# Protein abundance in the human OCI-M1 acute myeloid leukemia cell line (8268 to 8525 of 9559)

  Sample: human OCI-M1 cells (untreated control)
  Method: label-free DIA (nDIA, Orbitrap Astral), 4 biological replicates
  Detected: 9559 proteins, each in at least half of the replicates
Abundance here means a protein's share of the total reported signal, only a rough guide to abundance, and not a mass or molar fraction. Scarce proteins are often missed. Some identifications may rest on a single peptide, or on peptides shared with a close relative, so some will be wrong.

| gene name | protein | abundance (ppm) | seen in |
| --- | --- | --- | --- |
| NTRK3 | NT-3 growth factor receptor | 3.1 | 4/4 |
| TRMT12 | tRNA wybutosine-synthesizing protein 2 homolog | 3.1 | 4/4 |
| SLC39A8 | Metal cation symporter ZIP8 | 3.1 | 4/4 |
| ZFY | Zinc finger Y-chromosomal protein | 3.1 | 4/4 |
| ICAM5 | Intercellular adhesion molecule 5 | 3.1 | 4/4 |
| ENTPD6 | Ectonucleoside triphosphate diphosphohydrolase 6 | 3.1 | 4/4 |
| SPIN2B | Spindlin-2B | 3.1 | 4/4 |
| TCEAL1 | Transcription elongation factor A protein-like 1 | 3.1 | 4/4 |
| ENTPD1 | Ectonucleoside triphosphate diphosphohydrolase 1 | 3.1 | 4/4 |
| CYP1B1 | Cytochrome P450 1B1 | 3.1 | 4/4 |
| MNDA | Myeloid cell nuclear differentiation antigen | 3.1 | 4/4 |
| MAB21L2 | Protein mab-21-like 2 | 3.1 | 4/4 |
| TPCN2 | Two pore channel protein 2 | 3.1 | 4/4 |
| RCN3 | Reticulocalbin-3 | 3.1 | 4/4 |
| SMAD3 | Mothers against decapentaplegic homolog 3 | 3.1 | 4/4 |
| SLC4A1 | Band 3 anion transport protein | 3.1 | 4/4 |
| MTTP | Microsomal triglyceride transfer protein large subunit | 3.1 | 4/4 |
| ARHGAP25 | Rho GTPase-activating protein 25 | 3.1 | 4/4 |
| ZNF273 | Zinc finger protein 273 | 3.1 | 4/4 |
| TADA2A | Transcriptional adapter 2-alpha | 3.1 | 4/4 |
| POLL | DNA polymerase lambda | 3.1 | 4/4 |
| MEX3D | RNA-binding protein MEX3D | 3.1 | 4/4 |
| C2 | Complement C2 | 3.1 | 4/4 |
| ZNF518A | Zinc finger protein 518A | 3.1 | 4/4 |
| ZBTB17 | Zinc finger and BTB domain-containing protein 17 | 3.1 | 4/4 |
| ADAM22 | Disintegrin and metalloproteinase domain-containing protein 22 | 3.1 | 4/4 |
| VAV3 | Guanine nucleotide exchange factor VAV3 | 3.1 | 3/4 |
| SMIM7 | Small integral membrane protein 7 | 3.1 | 4/4 |
| CIB1 | Calcium and integrin-binding protein 1 | 3.1 | 4/4 |
| LMO2 | Rhombotin-2 | 3.1 | 4/4 |
| MCTS2 | Malignant T-cell-amplified sequence 2 | 3 | 4/4 |
| PHTF1 | Protein PHTF1 | 3 | 3/4 |
| S100PBP | S100P-binding protein | 3 | 4/4 |
| MOB3C | MOB kinase activator 3C | 3 | 4/4 |
| ZNF345 | Zinc finger protein 345 | 3 | 2/4 |
| LRIG2 | Leucine-rich repeats and immunoglobulin-like domains protein 2 | 3 | 4/4 |
| RTN4RL2 | Reticulon-4 receptor-like 2 | 3 | 4/4 |
| DPH3 | Diphthamide biosynthesis protein 3 | 3 | 4/4 |
| ZBTB48 | Zinc finger and BTB domain-containing protein 48 | 3 | 4/4 |
| ZNF184 | Zinc finger protein 184 | 3 | 4/4 |
| RSPRY1 | RING finger and SPRY domain-containing protein 1 | 3 | 4/4 |
| RFXANK | DNA-binding protein RFXANK | 3 | 4/4 |
| SSBP2 | Single-stranded DNA-binding protein 2 | 3 | 4/4 |
| CEBPA | CCAAT/enhancer-binding protein alpha | 3 | 4/4 |
| C14orf119 | Uncharacterized protein C14orf119 | 3 | 4/4 |
| PJA1 | E3 ubiquitin-protein ligase Praja-1 | 3 | 4/4 |
| UBE2F | NEDD8-conjugating enzyme UBE2F | 3 | 4/4 |
| ADCK1 | AarF domain-containing protein kinase 1 | 3 | 4/4 |
| SMPDL3A | Cyclic GMP-AMP phosphodiesterase SMPDL3A | 3 | 4/4 |
| MBLAC1 | Metallo-beta-lactamase domain-containing protein 1 | 3 | 4/4 |
| SNRNP25 | U11/U12 small nuclear ribonucleoprotein 25 kDa protein | 3 | 4/4 |
| TUBD1 | Tubulin delta chain | 3 | 4/4 |
| GPAT3 | Glycerol-3-phosphate acyltransferase 3 | 3 | 4/4 |
| DEPDC1 | DEP domain-containing protein 1A | 3 | 4/4 |
| TNKS2 | Poly [ADP-ribose] polymerase tankyrase-2 | 3 | 4/4 |
| CHST11 | Carbohydrate sulfotransferase 11 | 3 | 4/4 |
| ZNF611 | Zinc finger protein 611 | 3 | 4/4 |
| TTC7A | Tetratricopeptide repeat protein 7A | 3 | 4/4 |
| ZNF845 | Zinc finger protein 845 | 3 | 4/4 |
| DGKE | Diacylglycerol kinase epsilon | 3 | 2/4 |
| SERAC1 | Protein SERAC1 | 3 | 4/4 |
| SREK1IP1 | Protein SREK1IP1 | 3 | 4/4 |
| MGAT5 | Alpha-1,6-mannosylglycoprotein 6-beta-N-acetylglucosaminyltransferase A | 3 | 4/4 |
| PHLPP1 | PH domain leucine-rich repeat-containing protein phosphatase 1 | 3 | 4/4 |
| ELL2 | RNA polymerase II elongation factor ELL2 | 3 | 4/4 |
| CEP104 | Centrosomal protein of 104 kDa | 3 | 4/4 |
| TEX261 | Protein TEX261 | 3 | 4/4 |
| AZI2 | 5-azacytidine-induced protein 2 | 3 | 4/4 |
| KATNBL1 | KATNB1-like protein 1 | 3 | 4/4 |
| IFI44L | Interferon-induced protein 44-like | 3 | 4/4 |
| COQ4 | Ubiquinone biosynthesis protein COQ4 homolog, mitochondrial | 3 | 4/4 |
| CCNT2 | Cyclin-T2 | 3 | 4/4 |
| JADE3 | Protein Jade-3 | 3 | 4/4 |
| ING4 | Inhibitor of growth protein 4 | 3 | 4/4 |
| WDR20 | WD repeat-containing protein 20 | 3 | 4/4 |
| SOX12 | Transcription factor SOX-12 | 3 | 4/4 |
| KMT2E | Inactive histone-lysine N-methyltransferase 2E | 2.9 | 4/4 |
| ALX1 | ALX homeobox protein 1 | 2.9 | 4/4 |
| IPP | Actin-binding protein IPP | 2.9 | 4/4 |
| ZNF560 | Zinc finger protein 560 | 2.9 | 4/4 |
| TMEM62 | Transmembrane protein 62 | 2.9 | 4/4 |
| DUS4L | tRNA-dihydrouridine(20a/20b) synthase [NAD(P)+]-like | 2.9 | 4/4 |
| FUT11 | GDP-fucose protein O-fucosyltransferase 4 | 2.9 | 4/4 |
| AOAH | Acyloxyacyl hydrolase | 2.9 | 4/4 |
| FAM135A | Protein FAM135A | 2.9 | 4/4 |
| ARMCX5 | Armadillo repeat-containing X-linked protein 5 | 2.9 | 4/4 |
| MSANTD2 | Myb/SANT-like DNA-binding domain-containing protein 2 | 2.9 | 4/4 |
| GBGT1 | Globoside alpha-1,3-N-acetylgalactosaminyltransferase 1 | 2.9 | 4/4 |
| CADPS2 | Calcium-dependent secretion activator 2 | 2.9 | 3/4 |
| MIGA2 | Mitoguardin 2 | 2.9 | 4/4 |
| TNKS | Poly [ADP-ribose] polymerase tankyrase-1 | 2.9 | 4/4 |
| SNAPC3 | snRNA-activating protein complex subunit 3 | 2.9 | 4/4 |
| TLL2 | Tolloid-like protein 2 | 2.9 | 4/4 |
| EOLA1 | Protein EOLA1 | 2.9 | 4/4 |
| SOS2 | Son of sevenless homolog 2 | 2.9 | 4/4 |
| AMER1 | APC membrane recruitment protein 1 | 2.9 | 4/4 |
| PAQR8 | Membrane progestin receptor beta | 2.9 | 4/4 |
| MTHFD2L | Bifunctional methylenetetrahydrofolate dehydrogenase/cyclohydrolase 2, mitochondrial | 2.9 | 4/4 |
| ZNF324 | Zinc finger protein 324A | 2.9 | 4/4 |
| ATXN7L3 | Ataxin-7-like protein 3 | 2.9 | 4/4 |
| RNF115 | E3 ubiquitin-protein ligase RNF115 | 2.9 | 4/4 |
| RNF139 | E3 ubiquitin-protein ligase RNF139 | 2.9 | 4/4 |
| MARCHF7 | E3 ubiquitin-protein ligase MARCHF7 | 2.9 | 4/4 |
| CEP72 | Centrosomal protein of 72 kDa | 2.9 | 4/4 |
| ZNF480 | Zinc finger protein 480 | 2.9 | 4/4 |
| IFT46 | Intraflagellar transport protein 46 homolog | 2.9 | 4/4 |
| CSAD | Cysteine sulfinic acid decarboxylase | 2.9 | 4/4 |
| TCHP | Trichoplein keratin filament-binding protein | 2.9 | 4/4 |
| SSH1 | Protein phosphatase Slingshot homolog 1 | 2.9 | 4/4 |
| THAP3 | THAP domain-containing protein 3 | 2.9 | 4/4 |
| GCNT1 | Beta-1,3-galactosyl-O-glycosyl-glycoprotein beta-1,6-N-acetylglucosaminyltransferase | 2.9 | 4/4 |
| PIGA | Phosphatidylinositol N-acetylglucosaminyltransferase subunit A | 2.9 | 4/4 |
| ACP5 | Tartrate-resistant acid phosphatase type 5 | 2.9 | 4/4 |
| DPH7 | Diphthine methyltransferase | 2.9 | 4/4 |
| SRF | Serum response factor | 2.9 | 4/4 |
| NEK4 | Serine/threonine-protein kinase Nek4 | 2.9 | 4/4 |
| POLR1H | DNA-directed RNA polymerase I subunit RPA12 | 2.9 | 4/4 |
| TENT5A | Terminal nucleotidyltransferase 5A | 2.9 | 4/4 |
| ABLIM2 | Actin-binding LIM protein 2 | 2.9 | 2/4 |
| DES | Desmin | 2.9 | 4/4 |
| FUT4 | Alpha-(1,3)-fucosyltransferase 4 | 2.9 | 4/4 |
| CCDC69 | Coiled-coil domain-containing protein 69 | 2.9 | 4/4 |
| HNRNPA1L2 | Heterogeneous nuclear ribonucleoprotein A1-like 2 | 2.9 | 4/4 |
| MIER2 | Mesoderm induction early response protein 2 | 2.9 | 4/4 |
| KMT5B | Histone-lysine N-methyltransferase KMT5B | 2.9 | 4/4 |
| HDAC10 | Polyamine deacetylase HDAC10 | 2.9 | 4/4 |
| UBXN2B | UBX domain-containing protein 2B | 2.9 | 4/4 |
| DYNC2I1 | Cytoplasmic dynein 2 intermediate chain 1 | 2.9 | 4/4 |
| MLLT6 | Protein AF-17 | 2.8 | 4/4 |
| MPHOSPH9 | M-phase phosphoprotein 9 | 2.8 | 4/4 |
| GYPA | Glycophorin-A | 2.8 | 4/4 |
| C15orf61 | Uncharacterized protein C15orf61 | 2.8 | 4/4 |
| RASSF1 | Ras association domain-containing protein 1 | 2.8 | 4/4 |
| FKTN | Ribitol-5-phosphate transferase FKTN | 2.8 | 4/4 |
| C2CD2 | C2 domain-containing protein 2 | 2.8 | 4/4 |
| FUNDC1 | FUN14 domain-containing protein 1 | 2.8 | 4/4 |
| KIF5A | Kinesin heavy chain isoform 5A | 2.8 | 4/4 |
| ZNF443 | Zinc finger protein 443 | 2.8 | 4/4 |
| BLZF1 | Golgin-45 | 2.8 | 4/4 |
| NOSTRIN | Nostrin | 2.8 | 4/4 |
| HECA | Headcase protein homolog | 2.8 | 4/4 |
| DPF3 | Zinc finger protein DPF3 | 2.8 | 4/4 |
| LST1 | Leukocyte-specific transcript 1 protein | 2.8 | 4/4 |
| ATG14 | Beclin 1-associated autophagy-related key regulator | 2.8 | 4/4 |
| KIF3C | Kinesin-like protein KIF3C | 2.8 | 4/4 |
| CEP89 | Centrosomal protein of 89 kDa | 2.8 | 4/4 |
| C2orf74 | Uncharacterized protein C2orf74 | 2.8 | 4/4 |
| SIX4 | Homeobox protein SIX4 | 2.8 | 4/4 |
| LNX1 | E3 ubiquitin-protein ligase LNX | 2.8 | 4/4 |
| MRNIP | MRN complex-interacting protein | 2.8 | 4/4 |
| LIN37 | Protein lin-37 homolog | 2.8 | 4/4 |
| THUMPD2 | U6 snRNA (guanine-N(2))-methyltransferase THUMPD2 | 2.8 | 4/4 |
| CMTM5 | CKLF-like MARVEL transmembrane domain-containing protein 5 | 2.8 | 4/4 |
| APOBEC3D | DNA dC->dU-editing enzyme APOBEC-3D | 2.8 | 4/4 |
| GARRE1 | Granule associated Rac and RHOG effector protein 1 | 2.8 | 4/4 |
| TM2D1 | TM2 domain-containing protein 1 | 2.8 | 4/4 |
| MIEF2 | Mitochondrial dynamics protein MID49 | 2.8 | 3/4 |
| MIER3 | Mesoderm induction early response protein 3 | 2.8 | 4/4 |
| NIPA1 | Magnesium transporter NIPA1 | 2.8 | 4/4 |
| TRAK2 | Trafficking kinesin-binding protein 2 | 2.8 | 4/4 |
| PPM1D | Protein phosphatase 1D | 2.8 | 4/4 |
| ZNF728 | Zinc finger protein 728 | 2.8 | 4/4 |
| CPED1 | Cadherin-like and PC-esterase domain-containing protein 1 | 2.8 | 4/4 |
| ZNF200 | Zinc finger protein 200 | 2.8 | 4/4 |
| APBA2 | Amyloid-beta A4 precursor protein-binding family A member 2 | 2.8 | 4/4 |
| DEPDC1B | DEP domain-containing protein 1B | 2.8 | 4/4 |
| ERCC8 | DNA excision repair protein ERCC-8 | 2.8 | 4/4 |
| NEK2 | Serine/threonine-protein kinase Nek2 | 2.8 | 4/4 |
| SH2D3C | SH2 domain-containing protein 3C | 2.8 | 3/4 |
| B3GLCT | Beta-1,3-glucosyltransferase | 2.8 | 4/4 |
| CASP8AP2 | CASP8-associated protein 2 | 2.8 | 4/4 |
| LRRC7 | Leucine-rich repeat-containing protein 7 | 2.8 | 2/4 |
| PCMTD2 | Protein-L-isoaspartate O-methyltransferase domain-containing protein 2 | 2.8 | 4/4 |
| USP45 | Ubiquitin carboxyl-terminal hydrolase 45 | 2.8 | 4/4 |
| FRMD4A | FERM domain-containing protein 4A | 2.7 | 4/4 |
| SLC29A2 | Equilibrative nucleoside transporter 2 | 2.7 | 4/4 |
| UBXN10 | UBX domain-containing protein 10 | 2.7 | 4/4 |
| ELF4 | ETS-related transcription factor Elf-4 | 2.7 | 4/4 |
| PMS2CL | Protein PMS2CL | 2.7 | 4/4 |
| RNFT1 | E3 ubiquitin-protein ligase RNFT1 | 2.7 | 4/4 |
| CNKSR3 | Connector enhancer of kinase suppressor of ras 3 | 2.7 | 4/4 |
| INO80B | INO80 complex subunit B | 2.7 | 4/4 |
| RELT | Tumor necrosis factor receptor superfamily member 19L | 2.7 | 4/4 |
| SYTL3 | Synaptotagmin-like protein 3 | 2.7 | 4/4 |
| NRIP1 | Nuclear receptor-interacting protein 1 | 2.7 | 4/4 |
| ZNF362 | Zinc finger protein 362 | 2.7 | 4/4 |
| ARSK | Arylsulfatase K | 2.7 | 4/4 |
| MDM1 | Nuclear protein MDM1 | 2.7 | 4/4 |
| PER1 | Period circadian protein homolog 1 | 2.7 | 4/4 |
| ZNF672 | Zinc finger protein 672 | 2.7 | 4/4 |
| ANKEF1 | Ankyrin repeat and EF-hand domain-containing protein 1 | 2.7 | 4/4 |
| DENND5A | DENN domain-containing protein 5A | 2.7 | 4/4 |
| FAM171A1 | Protein FAM171A1 | 2.7 | 4/4 |
| SPATA33 | Spermatogenesis-associated protein 33 | 2.7 | 4/4 |
| ELOVL7 | Very long chain fatty acid elongase 7 | 2.7 | 4/4 |
| ZNF563 | Zinc finger protein 563 | 2.7 | 4/4 |
| MAB21L1 | Putative nucleotidyltransferase MAB21L1 | 2.7 | 4/4 |
| SETD9 | SET domain-containing protein 9 | 2.7 | 4/4 |
| CLSTN1 | Calsyntenin-1 | 2.7 | 4/4 |
| TSNARE1 | t-SNARE domain-containing protein 1 | 2.7 | 4/4 |
| KIAA0513 | Uncharacterized protein KIAA0513 | 2.7 | 4/4 |
| ABHD18 | Protein ABHD18 | 2.7 | 4/4 |
| MIGA1 | Mitoguardin 1 | 2.7 | 4/4 |
| PRADC1 | Protease-associated domain-containing protein 1 | 2.7 | 4/4 |
| RAB40B | Ras-related protein Rab-40B | 2.7 | 4/4 |
| ATF7IP2 | Activating transcription factor 7-interacting protein 2 | 2.7 | 4/4 |
| METTL2A | tRNA N(3)-cytidine methyltransferase METTL2A | 2.7 | 4/4 |
| FAM171A2 | Protein FAM171A2 | 2.7 | 4/4 |
| RNF7 | RING-box protein 2 | 2.7 | 4/4 |
| TXNDC11 | Thioredoxin domain-containing protein 11 | 2.7 | 4/4 |
| DESI2 | Deubiquitinase DESI2 | 2.7 | 4/4 |
| TRPM4 | Transient receptor potential cation channel subfamily M member 4 | 2.7 | 4/4 |
| KDM6B | Lysine-specific demethylase 6B | 2.7 | 4/4 |
| LCORL | Ligand-dependent nuclear receptor corepressor-like protein | 2.7 | 4/4 |
| ETV4 | ETS translocation variant 4 | 2.7 | 4/4 |
| ELAC1 | Zinc phosphodiesterase ELAC protein 1 | 2.7 | 4/4 |
| TM2D3 | TM2 domain-containing protein 3 | 2.7 | 4/4 |
| MTERF2 | Transcription termination factor 2, mitochondrial | 2.7 | 4/4 |
| TADA2B | Transcriptional adapter 2-beta | 2.7 | 4/4 |
| GAB3 | GRB2-associated-binding protein 3 | 2.7 | 4/4 |
| AKIP1 | A-kinase-interacting protein 1 | 2.7 | 4/4 |
| PIGB | GPI alpha-1,2-mannosyltransferase 3 | 2.7 | 4/4 |
| ARMCX1 | Armadillo repeat-containing X-linked protein 1 | 2.7 | 4/4 |
| ZNF654 | Zinc finger protein 654 | 2.7 | 4/4 |
| KRT27 | Keratin, type I cytoskeletal 27 | 2.7 | 4/4 |
| ZRANB3 | DNA annealing helicase and endonuclease ZRANB3 | 2.6 | 4/4 |
| ZNF814 | Zinc finger protein 814 | 2.6 | 4/4 |
| ELOVL2 | Very long chain fatty acid elongase 2 | 2.6 | 3/4 |
| PLEKHH3 | Pleckstrin homology domain-containing family H member 3 | 2.6 | 4/4 |
| SDCBP2 | Syntenin-2 | 2.6 | 4/4 |
| PLCD1 | 1-phosphatidylinositol 4,5-bisphosphate phosphodiesterase delta-1 | 2.6 | 4/4 |
| RHOF | Rho-related GTP-binding protein RhoF | 2.6 | 4/4 |
| FGD4 | FYVE, RhoGEF and PH domain-containing protein 4 | 2.6 | 4/4 |
| PRIMPOL | DNA-directed primase/polymerase protein | 2.6 | 4/4 |
| ZNF564 | Zinc finger protein 564 | 2.6 | 4/4 |
| KRT9 | Keratin, type I cytoskeletal 9 | 2.6 | 4/4 |
| PHACTR1 | Phosphatase and actin regulator 1 | 2.6 | 4/4 |
| PCGF3 | Polycomb group RING finger protein 3 | 2.6 | 4/4 |
| DTD2 | D-aminoacyl-tRNA deacylase 2 | 2.6 | 4/4 |
| MAPKBP1 | Mitogen-activated protein kinase-binding protein 1 | 2.6 | 4/4 |
| TGFBR2 | TGF-beta receptor type-2 | 2.6 | 4/4 |
| FBXW2 | F-box/WD repeat-containing protein 2 | 2.6 | 4/4 |
| CNTROB | Centrobin | 2.6 | 4/4 |
| SLAIN1 | SLAIN motif-containing protein 1 | 2.6 | 4/4 |
| RAB31 | Ras-related protein Rab-31 | 2.6 | 4/4 |
| FAM199X | Protein FAM199X | 2.6 | 4/4 |
| SPRY1 | Protein sprouty homolog 1 | 2.6 | 4/4 |
| AOX1 | Aldehyde oxidase | 2.6 | 4/4 |
| SLCO4C1 | Solute carrier organic anion transporter family member 4C1 | 2.6 | 4/4 |
| TRAF5 | TNF receptor-associated factor 5 | 2.6 | 4/4 |
| ZNF691 | Zinc finger protein 691 | 2.6 | 4/4 |
| EEF2KMT | Protein-lysine N-methyltransferase EEF2KMT | 2.6 | 4/4 |
| RAB37 | Ras-related protein Rab-37 | 2.6 | 4/4 |
| APBA3 | Amyloid-beta A4 precursor protein-binding family A member 3 | 2.6 | 4/4 |
| PPP1R13L | RelA-associated inhibitor | 2.6 | 4/4 |
| FURIN | Furin | 2.6 | 4/4 |
| KCNK5 | Potassium channel subfamily K member 5 | 2.6 | 4/4 |
| OAZ1 | Ornithine decarboxylase antizyme 1 | 2.6 | 4/4 |